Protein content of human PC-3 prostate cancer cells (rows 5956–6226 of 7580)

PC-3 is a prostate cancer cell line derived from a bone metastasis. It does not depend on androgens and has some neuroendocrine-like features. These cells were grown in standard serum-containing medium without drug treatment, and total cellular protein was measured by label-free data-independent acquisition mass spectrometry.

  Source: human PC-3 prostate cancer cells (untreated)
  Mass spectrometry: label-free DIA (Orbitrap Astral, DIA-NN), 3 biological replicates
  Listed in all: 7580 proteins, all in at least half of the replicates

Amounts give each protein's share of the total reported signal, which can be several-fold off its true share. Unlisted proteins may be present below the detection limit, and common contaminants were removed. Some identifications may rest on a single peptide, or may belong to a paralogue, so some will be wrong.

gene,protein,amount (ppm),seen_in
VEZF1,Vascular endothelial zinc finger 1,13,3/3
DTNBP1,Dysbindin,13,3/3
EVA1A,Protein eva-1 homolog A,13,2/3
SDC4,Syndecan-4,13,3/3
HDDC3,"Guanosine-3',5'-bis(diphosphate) 3'-pyrophosphohydrolase MESH1",13,3/3
FIZ1,Flt3-interacting zinc finger protein 1,13,3/3
GDPD1,Lysophospholipase D GDPD1,13,3/3
AURKA,Aurora kinase A,13,3/3
OSBPL2,Oxysterol-binding protein-related protein 2,13,3/3
RBM47,RNA-binding protein 47,13,3/3
ASXL2,Putative Polycomb group protein ASXL2,13,3/3
CEMIP2,Cell surface hyaluronidase CEMIP2,13,3/3
KAT6B,Histone acetyltransferase KAT6B,13,3/3
RBFOX2,RNA binding protein fox-1 homolog 2,13,3/3
PIGG,"GPI ethanolamine phosphate transferase 2, catalytic subunit",13,3/3
PPP2R5C,Serine/threonine-protein phosphatase 2A 56 kDa regulatory subunit,13,3/3
EIF5A2,Eukaryotic translation initiation factor 5A-2,13,3/3
GLS,Glutaminase,13,3/3
PPP1R35,Protein phosphatase 1 regulatory subunit 35,13,3/3
PECR,Peroxisomal trans-2-enoyl-CoA reductase,13,3/3
USP1,Ubiquitin carboxyl-terminal hydrolase 1,13,3/3
TMEM14C,Transmembrane protein 14C,13,3/3
TMBIM6,Bax inhibitor 1,13,3/3
SVIP,Small VCP/p97-interacting protein,13,3/3
RLIM,E3 ubiquitin-protein ligase RLIM,13,3/3
SUFU,Suppressor of fused homolog,13,3/3
WNK3/WNK2,Serine/threonine-protein kinase WNK3,13,2/3
RFK,Riboflavin kinase,13,3/3
MEN1,Menin,13,3/3
MMACHC,Cyanocobalamin reductase / alkylcobalamin dealkylase,13,3/3
MTMR12,Myotubularin-related protein 12,13,3/3
NUDT6,Nucleoside diphosphate-linked moiety X motif 6,13,3/3
DKFZp781G1976,Uncharacterized protein DKFZp781G1976,13,3/3
CACHD1,VWFA and cache domain-containing protein 1,13,3/3
pk,Protein kinase,13,3/3
IBTK,Inhibitor of Bruton tyrosine kinase,13,3/3
GPS2,G protein pathway suppressor 2,13,3/3
PMS2,Mismatch repair endonuclease PMS2,13,3/3
COX17,Cytochrome c oxidase copper chaperone,13,3/3
BOK,Bcl-2-related ovarian killer protein,13,3/3
NAB2,NGFI-A-binding protein 2,13,3/3
TARBP1,tRNA (guanosine(18)-2'-O)-methyltransferase TARBP1,13,3/3
RC3H1,Roquin-1,13,3/3
JPH1,Junctophilin-1,13,3/3
CENPF,Centromere protein F,13,3/3
NDUFAF6,"NADH dehydrogenase (ubiquinone) complex I, assembly factor 6",12,3/3
ICE2,Little elongation complex subunit 2,12,3/3
EXOC4,Exocyst complex component Sec8,12,3/3
SUZ12,Polycomb protein SUZ12,12,3/3
MCOLN3,Mucolipin-3,12,2/3
CLMP,CXADR-like membrane protein,12,3/3
KDM4A,Lysine-specific demethylase 4A,12,3/3
USP38,Ubiquitin carboxyl-terminal hydrolase 38,12,3/3
CHPT1,Cholinephosphotransferase 1,12,3/3
NF1,Neurofibromin,12,3/3
PFAS,Phosphoribosylformylglycinamidine synthase,12,3/3
DUSP9,Dual specificity protein phosphatase 9,12,3/3
MFAP3,Microfibril-associated glycoprotein 3,12,3/3
ABHD17B,Alpha/beta hydrolase domain-containing protein 17B,12,3/3
STRIP2,Striatin-interacting protein 2,12,3/3
MRAS,Ras-related protein M-Ras,12,3/3
WDR45B,WD repeat domain phosphoinositide-interacting protein 3,12,3/3
SNX7,Sorting nexin-7,12,3/3
HNRNPD,Heterogeneous nuclear ribonucleoprotein D,12,3/3
MAML2,Mastermind-like protein 2,12,3/3
LIMCH1,LIM and calponin homology domains-containing protein 1,12,3/3
RTN1,Reticulon-1,12,3/3
SNX14,Sorting nexin-14,12,3/3
RBM4B,RNA-binding protein 4B,12,3/3
S100A9,Protein S100-A9,12,3/3
KIAA1033,KIAA1033 protein,12,3/3
KLC3,Kinesin light chain 3,12,3/3
AGAP3/AGAP1,"Arf-GAP with GTPase, ANK repeat and PH domain-containing protein 3",12,3/3
ORC6,Origin recognition complex subunit 6,12,3/3
ATG4A,Cysteine protease ATG4A,12,3/3
TECPR2,Tectonin beta-propeller repeat-containing protein 2,12,3/3
TYW5,tRNA wybutosine-synthesizing protein 5,12,3/3
SH2B1,SH2B adapter protein 1,12,3/3
NXN,Nucleoredoxin,12,3/3
BLTP3A,Bridge-like lipid transfer protein family member 3A,12,3/3
IFT25,Intraflagellar transport protein 25 homolog,12,3/3
RASSF8,Ras association domain-containing protein 8,12,3/3
GPAT3,Glycerol-3-phosphate acyltransferase 3,12,3/3
TMEM135,Transmembrane protein 135,12,3/3
INPP5F,Phosphatidylinositide phosphatase SAC2,12,3/3
PPFIA3,Liprin-alpha-3,12,3/3
PWWP2A,PWWP domain-containing protein 2A,12,3/3
ARMC5,Armadillo repeat-containing protein 5,12,3/3
B4GALT3,"Beta-1,4-galactosyltransferase 3",12,3/3
SLC35A2,UDP-galactose translocator,12,2/3
OBI1,ORC ubiquitin ligase 1,12,3/3
TMEM223,Transmembrane protein 223,12,3/3
PI4KA,Phosphatidylinositol 4-kinase alpha,12,3/3
NEMP1,Nuclear envelope integral membrane protein 1,12,3/3
WDSUB1,"WD repeat, SAM and U-box domain-containing protein 1",12,3/3
ADAM19,Disintegrin and metalloproteinase domain-containing protein 19,12,3/3
MORC3,MORC family CW-type zinc finger protein 3,12,3/3
KDM1B,Lysine-specific histone demethylase 2,12,3/3
SCAP,Sterol regulatory element-binding protein cleavage-activating protein,12,3/3
SLC35B1,Solute carrier family 35 member B1,12,2/3
TAOK2,Serine/threonine-protein kinase TAO2,12,3/3
TDG,G/T mismatch-specific thymine DNA glycosylase,12,3/3
YIPF1,Protein YIPF1,12,3/3
OAF,Out at first protein homolog,12,3/3
CABLES1,CDK5 and ABL1 enzyme substrate 1,12,3/3
COG4,Conserved oligomeric Golgi complex subunit 4,12,3/3
EIF4ENIF1,Eukaryotic translation initiation factor 4E transporter,12,3/3
WWP2/WWP1,NEDD4-like E3 ubiquitin-protein ligase WWP2,12,3/3
GID4,Glucose-induced degradation protein 4 homolog,12,3/3
HAUS5,HAUS augmin-like complex subunit 5,12,3/3
A8K8U3,Calcium-transporting ATPase,12,3/3
MSANTD2,Myb/SANT-like DNA-binding domain-containing protein 2,12,3/3
FAM83D,Protein FAM83D,12,3/3
RNPC3,RNA-binding region-containing protein 3,12,3/3
NDEL1,Nuclear distribution protein nudE-like 1,12,3/3
SMARCAL1,SWI/SNF-related matrix-associated actin-dependent regulator of chromatin subfamily A-like protein 1,12,3/3
ATAD2B,ATPase family AAA domain-containing protein 2B,12,3/3
RND3,Rho-related GTP-binding protein RhoE,12,3/3
SPAG1,Sperm-associated antigen 1,12,3/3
CDH3,Cadherin-3,12,3/3
PRAG1,Inactive tyrosine-protein kinase PRAG1,12,3/3
AMOTL1,Angiomotin-like protein 1,12,3/3
TOR2A,Prosalusin,12,3/3
ZFYVE27,Protrudin,12,3/3
CYLD,Ubiquitin carboxyl-terminal hydrolase CYLD,12,3/3
CEP55,Centrosomal protein of 55 kDa,12,3/3
LDAF1,Lipid droplet assembly factor 1,12,3/3
MISP,Mitotic interactor and substrate of PLK1,12,3/3
INCENP,Inner centromere protein,12,3/3
FBXL17,F-box/LRR-repeat protein 17,12,3/3
EXPH5,Exophilin-5,12,3/3
PPCDC,Phosphopantothenoylcysteine decarboxylase,12,3/3
PPP1R9A,Neurabin-1,12,3/3
C6orf120,UPF0669 protein C6orf120,12,3/3
BARGIN/SH3BP1,Bargin,12,3/3
SDCBP,Syndecan binding protein,12,3/3
NEK7,Serine/threonine-protein kinase Nek7,12,3/3
NUDT15,Nucleotide triphosphate diphosphatase NUDT15,12,3/3
TAF4,Transcription initiation factor TFIID subunit 4,12,3/3
CIB1,Calcium and integrin-binding protein 1,12,2/3
C5orf24,UPF0461 protein C5orf24,12,3/3
HOMER1,Homer protein homolog 1,12,3/3
GSDME,Gasdermin-E,12,3/3
C9orf72,Guanine nucleotide exchange factor C9orf72,12,3/3
ZHX2,Zinc fingers and homeoboxes protein 2,12,3/3
PIP5K1A,Phosphatidylinositol-4-phosphate 5-kinase type 1 alpha,12,3/3
KCNK2,Potassium channel subfamily K member 2,12,2/3
RAD51AP1,RAD51-associated protein 1,12,3/3
KATNIP,Katanin-interacting protein,12,3/3
DOLPP1,Dolichyldiphosphatase 1,12,3/3
THAP11,THAP domain-containing protein 11,12,3/3
DDX19B,ATP-dependent RNA helicase DDX19B,12,3/3
TTYH2,Protein tweety homolog 2,12,3/3
ZSCAN12/ZNF85/ZNF91/…,Zinc finger and SCAN domain-containing protein 12,12,3/3
PCTP,Phosphatidylcholine transfer protein,12,3/3
ETV1,ETS translocation variant 1,12,3/3
TCP11L1,T-complex protein 11-like protein 1,12,3/3
FBXO42,F-box only protein 42,12,3/3
LYRM1,LYR motif-containing protein 1,12,3/3
AIF1L,Allograft inflammatory factor 1-like,12,3/3
DGKZ,Diacylglycerol kinase zeta,12,3/3
ZNF460,Zinc finger protein 460,12,3/3
VARS2,"Valine--tRNA ligase, mitochondrial",12,3/3
DHX8,ATP-dependent RNA helicase DHX8,12,3/3
UAP1L1,UDP-N-acetylhexosamine pyrophosphorylase-like protein 1,12,3/3
OAS1,2'-5'-oligoadenylate synthase 1,12,3/3
KLHDC2,Kelch domain-containing protein 2,12,3/3
PANX1,Pannexin-1,12,3/3
SLC12A4,Solute carrier family 12 member 4,12,3/3
NUP210,Nuclear pore membrane glycoprotein 210,12,3/3
TAB2,TGF-beta-activated kinase 1 and MAP3K7-binding protein 2,12,3/3
CDC23,Cell division cycle protein 23 homolog,12,3/3
MAGI1,"Membrane-associated guanylate kinase, WW and PDZ domain-containing protein 1",12,3/3
PRR11,Proline-rich protein 11,12,3/3
TMEM63B,Mechanosensitive cation channel TMEM63B,12,3/3
CYBC1,Cytochrome b-245 chaperone 1,12,3/3
ACD,Adrenocortical dysplasia protein homolog,12,3/3
LRRC3,Leucine-rich repeat-containing protein 3,12,3/3
RBM23,Probable RNA-binding protein 23,12,3/3
JCAD,Junctional cadherin 5-associated protein,12,3/3
CEP44,Centrosomal protein of 44 kDa,12,3/3
HEATR5B,HEAT repeat-containing protein 5B,12,3/3
KAT7,Histone acetyltransferase,12,3/3
SORBS3,Vinexin,11,3/3
PAN2,PAN2-PAN3 deadenylation complex catalytic subunit PAN2,11,3/3
LHPP,Phospholysine phosphohistidine inorganic pyrophosphate phosphatase,11,3/3
OAS2,2'-5'-oligoadenylate synthase 2,11,2/3
ENPP1,Ectonucleotide pyrophosphatase/phosphodiesterase family member 1,11,3/3
PALM2AKAP2,PALM2 and AKAP2 fusion,11,3/3
C18orf21,UPF0711 protein C18orf21,11,3/3
ANK3,Ankyrin 3,11,3/3
AFF4,AF4/FMR2 family member 4,11,3/3
MAGEA3,Melanoma-associated antigen 3,11,3/3
ARHGAP12,Rho GTPase-activating protein 12,11,3/3
PCNT,Pericentrin,11,3/3
FAR2,Fatty acyl-CoA reductase 2,11,3/3
GPAT4,Glycerol-3-phosphate acyltransferase 4,11,3/3
ERC2,ERC protein 2,11,3/3
DUS1L,tRNA-dihydrouridine(16/17) synthase [NAD(P)(+)]-like,11,3/3
CCPG1,Cell cycle progression protein 1,11,3/3
RREB1,Ras-responsive element-binding protein 1,11,3/3
ETS1,Protein C-ets-1,11,3/3
RIMOC1,RAB7A-interacting MON1-CCZ1 complex subunit 1,11,3/3
SLBP,Histone RNA hairpin-binding protein,11,3/3
SRA1,Steroid receptor RNA activator 1,11,2/3
ANXA13,Annexin,11,3/3
PCDH1,Protocadherin-1,11,3/3
PTMS,Parathymosin,11,3/3
KLF4,Krueppel-like factor 4,11,3/3
CAMK1,Calcium/calmodulin-dependent protein kinase type 1,11,3/3
FNBP1,Formin binding protein 1,11,3/3
BBS2,BBSome complex member BBS2,11,3/3
AMDHD2,N-acetylglucosamine-6-phosphate deacetylase,11,3/3
FAM8A1,Protein FAM8A1,11,3/3
CLDN4/CLDN3/CLDN9/…,Claudin-4,11,3/3
BCORL1,BCL-6 corepressor-like protein 1,11,3/3
TRIM38,E3 ubiquitin-protein ligase TRIM38,11,3/3
CD93,Complement component C1q receptor,11,3/3
RMDN2,Regulator of microtubule dynamics protein 2,11,3/3
RNF185,E3 ubiquitin-protein ligase RNF185,11,3/3
KIF18B,Kinesin-like protein KIF18B,11,3/3
CFAP91,Cilia- and flagella-associated protein 91,11,2/3
MAP3K20,Mitogen-activated protein kinase kinase kinase 20,11,3/3
WDFY3,WD repeat and FYVE domain-containing protein 3,11,3/3
ANAPC4,Anaphase-promoting complex subunit 4,11,3/3
CCM2,Cerebral cavernous malformations 2 protein,11,3/3
STING1,Stimulator of interferon genes protein,11,3/3
ZNF462,Zinc finger protein 462,11,3/3
SESTD1,SEC14 domain and spectrin repeat-containing protein 1,11,3/3
NFXL1,NF-X1-type zinc finger protein NFXL1,11,3/3
TYW1,S-adenosyl-L-methionine-dependent tRNA 4-demethylwyosine synthase TYW1,11,3/3
OVCA2,Esterase OVCA2,11,3/3
RNF170,E3 ubiquitin-protein ligase RNF170,11,3/3
TMEM126B,"Complex I assembly factor TMEM126B, mitochondrial",11,3/3
ZFP36L2,mRNA decay activator protein ZFP36L2,11,3/3
SMARCE1,"SWI/SNF related, matrix associated, actin dependent regulator of chromatin, subfamily e, member 1",11,3/3
SELENOI,Ethanolaminephosphotransferase 1,11,3/3
GLIPR2,Golgi-associated plant pathogenesis-related protein 1,11,3/3
SBF2,Myotubularin-related protein 13,11,3/3
PFKFB4,"6-phosphofructo-2-kinase/fructose-2,6-bisphosphatase 4",11,3/3
GDF15,Growth/differentiation factor 15,11,3/3
HOMEZ,Homeobox and leucine zipper protein Homez,11,3/3
STEAP1,STEAP1 protein,11,3/3
LLGL1,Lethal(2) giant larvae protein homolog 1,11,3/3
IFT22,Intraflagellar transport protein 22 homolog,11,3/3
RNASET2,Ribonuclease T2,11,3/3
TTF1,Transcription termination factor 1,11,3/3
GOLT1B,Vesicle transport protein GOT1B,11,3/3
ADCY7,Adenylate cyclase type 7,11,3/3
ZNF574,Zinc finger protein 574,11,3/3
ANAPC13,Anaphase-promoting complex subunit 13,11,3/3
FAIM,Fas apoptotic inhibitory molecule 1,11,3/3
TNFRSF10B,Tumor necrosis factor receptor superfamily member 10B,11,3/3
NFKBIA,NF-kappa-B inhibitor alpha,11,3/3
SERINC3,Serine incorporator 3,11,3/3
PARP9,Protein mono-ADP-ribosyltransferase PARP9,11,3/3
PHOX2A/SHOX/SHOX2/…,Paired mesoderm homeobox protein 2A,11,3/3
URGCP,Up-regulator of cell proliferation,11,3/3
ZNF592,Zinc finger protein 592,11,3/3
GMNN,Geminin,11,3/3
ABL2,Tyrosine-protein kinase ABL2,11,3/3
MTERF1,"Transcription termination factor 1, mitochondrial",11,3/3
POTEE/POTEI/POTEJ,POTE ankyrin domain family member E,11,2/3
GABARAPL1,Gamma-aminobutyric acid receptor-associated protein-like 1,11,3/3
COA1,Cytochrome c oxidase assembly factor 1 homolog,11,3/3
DCP2,m7GpppN-mRNA hydrolase,11,3/3
IFRD1,Interferon-related developmental regulator 1,11,3/3
PBX1/PBX2,Pre-B-cell leukemia transcription factor 1,11,3/3
SETMAR,Histone-lysine N-methyltransferase SETMAR,11,3/3
ARRB2,Beta-arrestin-2,11,3/3
IFT56,Intraflagellar transport protein 56,11,3/3